Rattus norvegicus ArfGAP with GTPase domain, ankyrin repeat and PH domain 1 (Agap1)

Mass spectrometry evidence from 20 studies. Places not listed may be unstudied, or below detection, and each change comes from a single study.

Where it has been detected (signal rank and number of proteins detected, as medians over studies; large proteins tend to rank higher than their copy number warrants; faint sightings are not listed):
- nucleus accumbens  #1900 of 5900 (2 studies, 1700 to 2200)
- cerebellum molecular layer  #2000 of 5100 (1 study)
- hippocampus  #2800 of 8500 (2 studies, 2000 to 3500)
- cerebellar white matter  #2400 of 4900 (1 study)
- spinal cord  #3000 of 6700 (2 studies, 2400 to 3600)
- cortical neurons  #2200 of 3300 (2 studies, 1400 to 2900)
- medial amygdala  #2900 of 4500 (1 study)
- frontal cortex  #3700 of 5800 (2 studies, 2800 to 4500)
- NR8383 cells  #4100 of 6000 (1 study)
- bone marrow mesenchymal stromal cells  #4800 of 7300 (1 study)
- heart primordium  #4800 of 7200 (1 study)
- neurointermediate lobe of pituitary  #5000 of 7800 (1 study)
- primitive heart tube  #4800 of 7100 (1 study)
- INS-1E cells  #6100 of 10000 (1 study)

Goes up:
- 7-day myotubes vs undifferentiated myoblasts — membrane-enriched fraction of rat L6 myoblast cell line differentiated into myotubes — 1.3× (n=3)

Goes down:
- 3D spheroid culture vs 2D monolayer culture — primary cells from DMBA-induced mammary tumours of female Wistar rats, expanded in culture — quantified only in 2D monolayer (n=5)

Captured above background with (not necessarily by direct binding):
- wild-type 14-3-3 pull-down vs K49E mutant 14-3-3 pull-down, both with vehicle — GST-14-3-3 epsilon pull-downs from cortical neuron lysate of embryonic rats — quantified only in WT vehicle (n=3)

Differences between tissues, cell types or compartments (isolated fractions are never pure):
- nucleus vs total lysate — Rattus norvegicus INS-1E cells — 2× higher (n=3)